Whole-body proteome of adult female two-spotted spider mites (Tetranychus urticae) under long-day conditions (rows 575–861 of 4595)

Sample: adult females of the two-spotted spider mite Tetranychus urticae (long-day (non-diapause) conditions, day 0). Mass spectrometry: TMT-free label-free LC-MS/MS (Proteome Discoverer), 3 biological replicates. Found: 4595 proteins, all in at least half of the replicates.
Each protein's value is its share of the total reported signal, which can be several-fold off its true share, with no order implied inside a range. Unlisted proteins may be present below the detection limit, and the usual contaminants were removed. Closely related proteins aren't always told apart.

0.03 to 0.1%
length:262 (n/a) (Hypothetical protein) (tetur01g00720); length:172 (n/a) (muscular protein 20) (tetur01g01680); length:256 (n/a) (ATP-dependent RNA helicase DDX39) (tetur01g03250); length:431 (CPR 29) (cuticle protein) (tetur01g03940); length:179 (SPCS3 (tetur01g07070); length:300 (n/a) (eukaryotic translation initiation factor 2 subunit 2) (tetur01g07400); length:160 (n/a) (Myosin-2 essential light chain) (tetur01g07650); length:545 (n/a) (DEAD) (tetur01g08700); length:478 (n/a) (unnamed protein product) (tetur01g08810); length:217 (n/a) (fumarylacetoacetate hydrolase domain-containing protein 1) (tetur01g12550); length:388 (MATa) (Methionine adenosyl transferase gene a) (tetur01g12790); length:568 (n/a) (pescadillo homolog) (tetur01g12940); length:407 (n/a) (DnaJ) (tetur01g13410); length:542 (n/a) (xylulose kinase) (tetur01g13660); length:299 (n/a) (ATP synthase subunit gamma, mitochondrial precursor) (tetur01g14030); length:298 (n/a) (UBX domain-containing protein 1) (tetur01g15210); length:300 (n/a) (succinate dehydrogenase complex subunit B) (tetur01g15710); length:2046 (n/a) (thymidylate synthase) (tetur02g00870); length:956 (n/a) (coatomer subunit beta) (tetur02g01510); length:490 (n/a) (unnamed protein product) (tetur02g01590); length:261 (n/a) (lethal) (tetur02g02330); length:187 (n/a) (multiple coagulation factor deficiency 2) (tetur02g06300); length:372 (n/a) (Notch gene homolog 4) (tetur02g07320); length:325 (n/a) (UDP-glucose 4-epimerase) (tetur02g10720); length:226 (n/a) (Hypothetical protein) (tetur02g11430); length:562 (HMGS) (HMG-CoA synthase) (n/a) (hypothetical protein) (tetur02g14571); length:274 (n/a) (tropomyosin) (tetur03g01090).
length:429 (n/a) (glutaryl-CoA dehydrogenase) (tetur03g08350); length:438 (n/a) (alpha-N-acetylgalactosaminidase) (tetur04g00130); length:304 (n/a) (microtubule-associated protein RP/EB family member 1) (tetur04g00190); length:439 (n/a) (PREDICTED: ADAM metallopeptidase with thrombospondin type 1 motif, 6) (tetur04g03050); length:444 (n/a) (phenylalanine hydroxylase) (tetur04g04410); length:426 (n/a) (adenylosuccinate synthetase) (tetur04g04900); length:646 (n/a) (GTPase activating protein) (tetur04g05260); length:260 (n/a) (Sjogren syndrome antigen B) (tetur04g08740); length:325 (n/a) (delta) (tetur05g00320); length:880 (n/a) (unnamed protein product) (tetur05g03190); length:493 (n/a) (coronin) (tetur05g03760); length:1191 (n/a) (leucyl-tRNA synthetase) (n/a) (leucyl-tRNA synthetase) (tetur05g04030); length:233 (TuGSTm03) (Glutathione S-transferase, class mu) (tetur05g05190); length:105 (n/a) (60S ribosomal protein L44) (tetur05g05320); length:527 (n/a) (unnamed protein product) (tetur05g06120); length:296 (n/a) (spermidine synthase) (tetur05g06780); length:400 (n/a) (galactokinase) (tetur05g07130); length:955 (n/a) (conserved hypothetical protein) (tetur05g07150); length:555 (n/a) (phosphoglucomutase) (tetur06g02900); length:685 (n/a) (fermitin family homolog 2) (tetur06g04290); length:258 (n/a) (3-oxoacyl-acyl-carrier-protein reductase) (tetur06g04900); length:807 (NRT1) (RNA binding) (tetur06g05570); length:1043 (n/a) (dihydropyrimidine dehydrogenase) (tetur06g06000); length:267 (n/a) (unnamed protein product) (tetur06g06230); length:465 (n/a) (26S proteasome non-ATPase regulatory subunit 12) (tetur06g06430); length:314 (n/a) (n/a) (tetur06g06658); length:297 (SP7) (Serine protease) (tetur07g00150).
length:407 (n/a) (COP9 signalosome complex subunit 4) (tetur07g00330); length:648 (n/a) (Srp72 protein) (tetur07g00770); length:170 (n/a) (Translocon-associated protein subunit delta precursor) (tetur07g03780); length:125 (n/a) (cytochrome b-c1 complex subunit 7) (tetur07g05320); length:109 (n/a) (Hypothetical protein) (tetur07g06500); length:542 (n/a) (unnamed protein product) (tetur08g00350); length:185 (n/a) (Hypothetical protein) (tetur08g01590); length:264 (n/a) (3-oxoacyl-acyl-carrier-protein reductase) (tetur08g02060); length:337 (TuPap-8) (Cathepsin B) (tetur08g05310); length:998 (n/a) (sodium/potassium-transporting ATPase subunit alpha-3) (tetur08g05620); length:4686 (n/a) (dynein heavy chain) (tetur08g07130); length:231 (n/a) (secreted salivary gland peptide, putative) (tetur08g07240); length:224 (n/a) (methyltransferase type 11) (tetur09g00110); length:566 (TuPap-33) (Cathepsin L) (tetur09g00470); length:793 (n/a) (cGMP-dependent protein kinase 1) (tetur09g03060); length:209 (n/a) (Gamma-interferon-inducible lysosomal thiol reductase precursor) (tetur09g04800); length:394 (n/a) (unknown) (tetur10g00050); length:1588 (n/a) (cytoskeleton associated protein 5) (tetur10g00230); length:772 (n/a) (PREDICTED: hypothetical protein) (tetur10g01200); length:262 (n/a) (Complement component 1 Q subcomponent-binding protein, mitochondrial precursor) (tetur10g04280); length:348 (n/a) (D-isomer specific 2-hydroxyacid dehydrogenase family protein) (tetur10g05140); length:390 (MATb) (Methionine adenosyl transferase gene b) (tetur11g01820); length:149 (n/a) (calmodulin) (tetur11g02240); length:1149 (n/a) (intersectin 1 isoform ITSN-l) (tetur11g02500); length:211 (n/a) (troponin i) (tetur11g04210); length:802 (TuCal-2) (Calpain) (tetur11g04940); length:1196 (n/a) (virulent strain associated lipoprotein) (tetur11g05810).
length:796 (n/a) (6-phosphofructokinase, muscle type) (tetur12g03690); length:477 (n/a) (RecName: Full) (tetur12g04280); length:103 (n/a) (Hypothetical protein) (tetur13g01730); length:284 (n/a) (capping protein) (tetur13g02480); length:284 (n/a) (short-chain dehydrogenase/reductase SDR) (tetur13g04450); length:433 (n/a) (unnamed protein product) (tetur14g00690); length:530 (n/a) (unnamed protein product) (tetur14g02040); tetur14g02080; length:420 (n/a) (fumarylacetoacetase) (tetur14g02100); length:1314 (n/a) (nidogen) (tetur14g02610); length:820 (n/a) (PREDICTED: similar to CG9380 CG9380-PB) (tetur15g00380); length:1005 (n/a) (unnamed protein product) (tetur18g01430); length:169 (n/a) (RecName: Full) (tetur18g02150); length:668 (CPR) (NADPH cytochome P450 reductase) (tetur18g03390); length:372 (n/a) (proteasome) (tetur19g00510); length:322 (n/a) (D-3-phosphoglycerate dehydrogenase) (tetur19g01030); length:977 (n/a) (unnamed protein product) (tetur19g02980); length:393 (n/a) (unnamed protein product) (tetur20g00610); length:239 (n/a) (Hypothetical protein) (tetur20g01400); length:901 (LRP1) (low density lipoprotein receptor-related protein) (n/a) (low density lipoprotein-related protein 1B) (tetur20g02240); length:500 (n/a) (UTP--glucose-1-phosphate uridylyltransferase) (tetur21g00600); length:128 (n/a) (40S ribosomal protein S17) (tetur22g00140); length:391 (n/a) (GTP-binding protein) (tetur22g00620); length:90 (DBI / ACBP) (Diazepam Binding Inhibitor (DBI) aka Acyl-CoA binding protein (ACBP)) (tetur22g01670); length:338 (n/a) (Hypothetical protein) (tetur22g02570); length:1438 (n/a) (PREDICTED: nucleoporin 153kDa) (tetur23g00380); length:617 (n/a) (AMP-dependent synthetase and ligase) (tetur23g02180).
length:144 (n/a) (40S ribosomal protein S23) (tetur24g01900); length:207 (n/a) (calponin-1) (tetur26g02400); length:621 (n/a) (nuclear RNA export factor 1) (tetur27g01080); length:367 (n/a) (acyl-CoA dehydrogenase) (tetur27g01860); length:472 (n/a) (acetyl-CoA hydrolase/transferase) (tetur27g02010); length:274 (n/a) (Hypothetical protein) (tetur27g02440); length:1474 (n/a) (unnamed protein product) (tetur28g02190); length:432 (n/a) (medium-chain specific acyl-CoA dehydrogenase, mitochondrial precursor) (tetur28g02460); length:275 (n/a) (tropomyosin) (tetur29g00290); length:267 (n/a) (3-oxoacyl-acyl-carrier-protein reductase) (tetur29g00870); length:606 (n/a) (ilvB) (tetur30g00490); length:320 (n/a) (alcohol dehydrogenase) (tetur30g00660); length:615 (TuABCE-01) (ABC-transporter, class E, similar to pixie) (tetur30g01400); length:3387 (n/a) (rabconnectin) (tetur31g00150); length:635 (n/a) (serine/threonine-protein kinase MARK1) (tetur31g00270); length:406 (n/a) (hypothetical protein DDB_G0277777) (tetur31g01340); length:502 (n/a) (glycosyltransferase, MGT family) (tetur32g01250); length:397 (TuPep-1) (Pepsin) (tetur32g01380); length:252 (n/a) (Hypothetical protein) (tetur33g00340); length:967 (PAN1) (PAN module_containing Cell Surface Protein.) (n/a) (Hypothetical protein) (tetur33g00630); length:333 (n/a) (ester hydrolase C11orf54 homolog) (tetur33g01320); length:449 (n/a) (translation initiation factor 2 gamma subunit) (tetur35g00260); length:151 (n/a) (Hypothetical protein) (tetur36g01150); length:596 (n/a) (ATPase family AAA domain-containing protein 3) (tetur36g01220); length:569 (n/a) (asparagine synthetase B) (tetur38g00310); length:176 (n/a) (nuclear migration protein nudC) (tetur39g00250); length:181 (n/a) (calcyphosin-like protein) (tetur39g00670).

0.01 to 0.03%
length:247 (n/a) (Hypothetical protein) (tetur01g01000); length:606 (n/a) (electron transfer flavoprotein-ubiquinone oxidoreductase, mitochondrial precursor) (tetur01g02680); length:535 (Kpna6) (Importin/Karyopherin subunit alpha-7) (n/a) (importin subunit alpha-7) (tetur01g03080); length:1549 (n/a) (Nup98) (tetur01g06520); length:1524 (TuABCC-01) (ABC-transporter, class C) (tetur01g07880); length:324 (n/a) (D-3-phosphoglycerate dehydrogenase) (tetur01g09830); length:740 (n/a) (exocyst complex component 3) (tetur01g10600); length:401 (n/a) (Hypothetical protein) (tetur01g11360); length:156 (n/a) (Hypothetical protein) (tetur01g11660).
length:250 (n/a) (Proteasome subunit alpha type-7) (tetur01g14360); length:330 (n/a) (TAR DNA-binding protein 43) (tetur01g14630); length:598 (n/a) (UTP--glucose-1-phosphate uridylyltransferase) (tetur02g03700); length:806 (VPS35) (Vacuolar protein sorting-associated protein 35) (tetur02g05530); length:1250 (n/a) (Membrane Calcium ATPase family member) (tetur02g05600); length:752 (n/a) (vesicle-fusing ATPase) (tetur02g05960); length:409 (PECI) (Peroxisomal D3,D2-enoyl-CoA isomerase) (n/a) (unnamed protein product) (tetur02g05980); length:505 (CYP392B2) (Cytochrome P450 - CYP392B2) (tetur02g06650); length:301 (n/a) (aldo-keto reductase) (tetur02g07450).
length:403 (n/a) (phosphatidylcholine-sterol acyltransferase precursor) (tetur02g07560); length:351 (n/a) (V-type proton ATPase subunit d 2) (tetur02g08570); length:502 (CYP392A13v2) (Cytochrome P450 - CYP392A13v2) (tetur03g00020); length:255 (n/a) (transmembrane protein 111) (tetur03g01250); length:442 (n/a) (AP-2 complex subunit mu-1) (tetur03g01890); length:685 (n/a) (glycogen synthase) (tetur03g02990); length:430 (n/a) (unnamed protein product) (tetur03g04280); length:1056 (n/a) (importin-7) (tetur03g06550); length:380 (n/a) (mRNA export factor) (tetur03g06760).
length:843 (n/a) (V-type proton ATPase 116 kDa subunit a isoform 1) (tetur03g07870); length:1230 (n/a) (splicing factor 3B subunit 3) (tetur03g08100); length:373 (n/a) (unnamed protein product) (tetur03g09610); length:193 (n/a) (GTP-binding protein SAR1b) (tetur04g00640); length:425 (CaMKII) (Calcium/calmodulin-dependent protein kinase II) (n/a) (unnamed protein product) (tetur04g00840); length:371 (n/a) (unnamed protein product) (tetur04g01650); length:506 (n/a) (pre-mRNA-processing factor 19) (tetur04g02280); length:270 (MTAP) (S-methyl-5-thioadenosine phosphorylase) (tetur04g02870); length:424 (n/a) (unnamed protein product) (tetur04g04540).
length:354 (n/a) (sorbitol dehydrogenase) (tetur04g05770); length:232 (TFAM) (transcription factor A precursor) (n/a) (TOX high mobility group box family member 4) (tetur04g06670); length:333 (cytc1) (Cytochrome bc1 complex, cytc1 subunit) (tetur04g06990); length:484 (n/a) (elongation factor Tu) (tetur04g08110); length:481 (n/a) (phospholipase A-2-activating protein) (tetur04g08580); length:265 (n/a) (Proteasome subunit alpha type-3) (tetur05g00750); length:118 (n/a) (Probable vacuolar proton pump subunit G) (tetur05g01360); length:612 (n/a) (Nematode AStacin protease family member) (tetur05g02780); length:324 (n/a) (CG1950-PA) (tetur05g03970).
length:257 (n/a) (peptidase E) (tetur05g04740); length:474 (n/a) (hexokinase) (tetur05g04990); length:378 (n/a) (methionine aminopeptidase 1) (tetur05g05480); length:196 (n/a) (proteasome) (tetur05g07160); length:527 (n/a) (amidase) (tetur05g07640); length:225 (n/a) (lysophospholipase) (tetur05g08480); length:275 (n/a) (Hypothetical protein) (tetur06g00510); length:512 (n/a) (probable carboxypeptidase PM20D1 precursor) (tetur06g01370); length:546 (n/a) (protein kinase C substrate 80K-H) (tetur06g01900).
length:1709 (n/a) (glycine dehydrogenase) (tetur06g03660); length:429 (n/a) (regulatory protein UhpC) (tetur06g05260); length:217 (n/a) (ras-related protein Rab-5A) (tetur07g01240); length:711 (n/a) (ceramidase) (tetur07g01400); length:231 (n/a) (HD domain-containing protein 2) (tetur07g01630); length:1325 (TuABCC-22) (ABC-transporter, class C) (tetur07g04410); length:699 (n/a) (translocation protein SEC63 homolog) (tetur07g05190); length:344 (n/a) (trans-2-enoyl-CoA reductase, mitochondrial precursor) (tetur07g05260); length:646 (n/a) (long-chain fatty acid transport protein 1) (tetur07g05310).
length:573 (n/a) (delta-1-pyrroline-5-carboxylate dehydrogenase) (tetur07g06210); length:266 (n/a) (VAMP) (tetur08g00990); length:1272 (fem-2) (fem-2 homolog (tetur08g02340); length:404 (n/a) (glutamine-oxaloacetic transaminase) (tetur08g02390); length:625 (n/a) (PREDICTED: solute carrier family 27) (tetur08g03090); length:343 (n/a) (SET translocation) (tetur08g03730); length:380 (n/a) (V-type proton ATPase subunit C 1) (tetur08g03920); length:564 (n/a) (mitochondrial import receptor subunit TOM70) (tetur08g04120); length:679 (n/a) (eukaryotic translation initiation factor 4E nuclear import factor 1) (tetur08g04930).
length:279 (n/a) (NADH dehydrogenase) (tetur08g05500); length:262 (n/a) (3-oxoacyl-) (tetur08g06430); length:325 (n/a) (dehydrogenase/reductase SDR family member 7) (tetur08g06980); length:1154 (n/a) (hypothetical protein AaeL_AAEL005432) (tetur08g07660); length:615 (n/a) (malic enzyme) (tetur09g00240); length:353 (n/a) (GDP-mannose 4,6-dehydratase) (tetur09g01610); length:1272 (n/a) (PREDICTED: talin 2) (tetur10g01300); length:447 (n/a) (cysteine desulfurase) (tetur10g02330); length:556 (n/a) (unnamed protein product) (tetur10g04380).
length:530 (CPR 19) (cuticle protein) (CPR 19) (cuticle protein) (tetur11g00600); length:481 (49 kDa subunit) (NADH-quinone oxidoreductase, 49kDA subunit) (tetur11g03360); length:609 (n/a) (PREDICTED: similar to Programmed cell death protein 8, mitochondrial precursor) (tetur11g03690); length:591 (n/a) (PREDICTED: similar to Serine/threonine-protein kinase PAK 3) (tetur11g03920); length:813 (n/a) (unnamed protein product) (tetur11g03970); length:464 (n/a) (unnamed protein product) (tetur11g03980); length:598 (n/a) (dihydroxyacetone kinase, DhaK subunit) (tetur11g04460); length:547 (n/a) (phytoene dehydrogenase) (tetur11g04810); length:1176 (n/a) (restin) (tetur11g05850).
length:243 (n/a) (C-factor) (tetur12g01210); length:386 (n/a) (sorting nexin-6) (tetur12g01490); length:276 (n/a) (lin-37 homolog) (tetur12g02010); length:571 (n/a) (glutaminyl-tRNA synthetase) (tetur12g02080); length:459 (n/a) (nuclear pore complex protein Nup93) (tetur12g02200); length:122 (n/a) (ATP synthase subunit f, mitochondrial) (tetur12g03810); length:646 (n/a) (lysyl-tRNA synthetase) (tetur13g00240); length:176 (n/a) (peptidyl-tRNA hydrolase) (tetur13g00930); length:864 (n/a) (alpha-ketoglutarate decarboxylase) (tetur13g03710).
length:96 (n/a) (Cytochrome c oxidase subunit VIb isoform 1) (tetur13g04090); length:638 (n/a) (beta-galactosidase) (tetur13g04220); length:519 (n/a) (unnamed protein product) (tetur147g00020); length:148 (MDL12) (Conserved secreted protein with MD-2-related lipid recognition domain. ALL2 Group-2 allergen) (n/a) (ACYPI41475) (tetur14g02070); length:679 (n/a) (transcription factor L2) (n/a) (unnamed protein product) (tetur15g00330); length:217 (n/a) (unnamed protein product) (tetur15g01920); length:254 (n/a) (Hypothetical protein) (tetur15g01980); length:782 (Dnmt-3) (DNA (cytosine-5-)-methyltransferase 3) (n/a) (DNA) (tetur16g01020); length:258 (n/a) (dehydrogenase/reductase SDR family member 4) (tetur16g01120).
length:1173 (Nup358) (Nuclear pore complex protein Nup358 (tetur16g02910); length:137 (n/a) (3-hydroxyisobutyrate dehydrogenase) (tetur17g01850); length:283 (n/a) (phytanoyl-CoA dioxygenase domain-containing protein 1) (tetur17g02910); length:213 (DDM9-13) (Conserved Protein of Unknown Function with 2 DM9 repeats) (n/a) (hypothetical protein) (tetur17g03440); length:975 (n/a) (exportin-2) (tetur18g01350); length:696 (n/a) (hypothetical protein IscW_ISCW000212) (tetur18g02110); length:135 (Rp49) (Ribosomal protein 49) (tetur18g03590); length:617 (n/a) (PREDICTED: similar to X-prolyl aminopeptidase) (tetur19g00390); length:893 (n/a) (Hypothetical protein) (tetur19g01080).
length:506 (FUMH) (Fumarate hydratase, probably mitochondrial) (tetur19g01980); length:368 (n/a) (uroporphyrinogen decarboxylase) (tetur19g03090); length:266 (n/a) (proliferating cell nuclear antigen) (tetur20g01760); length:2110 (n/a) (PREDICTED: dystonin isoform 1) (tetur20g02920); length:821 (n/a) (unnamed protein product) (tetur21g00150); length:245 (n/a) (short-chain dehydrogenase/reductase SDR) (tetur22g00170); length:245 (n/a) (short-chain dehydrogenase/reductase SDR) (tetur24g01980); length:315 (n/a) (nitrilase homolog 1) (tetur24g02330); length:329 (TuPap-42) (Cathepsin L) (tetur25g00650).
length:402 (n/a) (actin-related protein 2) (tetur25g01400); length:700 (n/a) (unnamed protein product) (tetur25g01730); length:420 (n/a) (PREDICTED: hypothetical protein) (tetur26g00920); length:390 (n/a) (eukaryotic translation initiation factor 3 subunit M) (tetur26g00940); length:727 (n/a) (protein phosphatase 1G) (tetur26g01560); length:153 (n/a) (RecName: Full) (tetur26g02320); length:632 (n/a) (calnexin) (tetur27g00800); length:232 (n/a) (glutaredoxin-3) (tetur27g01100); length:1372 (n/a) (neurofilament, heavy polypeptide) (tetur27g01140).
length:476 (51 kDA subunit c) (NADH-quinone oxidoreductase, 51 kDa subunit) (tetur283g00020); length:422 (n/a) (histone-binding protein RBBP7) (tetur29g01040); length:190 (n/a) (adenylate kinase 1) (tetur29g01450); length:271 (n/a) (Hypothetical protein) (tetur30g01770); length:654 (n/a) (gamma-glutamylcysteine synthetase) (tetur30g02240); length:289 (n/a) (poly) (tetur31g01220); length:209 (n/a) (ribosomal protein S5) (tetur31g01800); length:263 (n/a) (inositol monophosphatase 1) (tetur32g00400); length:533 (n/a) (piperideine-6-carboxylate dehydrogenase) (tetur33g00180).
length:612 (n/a) (protein kinase C iota type) (tetur33g01220); length:988 (n/a) (unnamed protein product) (tetur34g00380); length:708 (n/a) (striatin) (tetur34g00530); length:145 (n/a) (cytochrome c oxidase polypeptide Vb) (tetur36g00780); length:1685 (n/a) (host cell factor 1) (tetur38g00150); length:201 (CPR 1) (cuticle protein) (tetur43g00340); length:419 (n/a) (puromycin-sensitive aminopeptidase) (tetur540g00020); length:144 (n/a) (hatching enzyme) (tetur77g00030).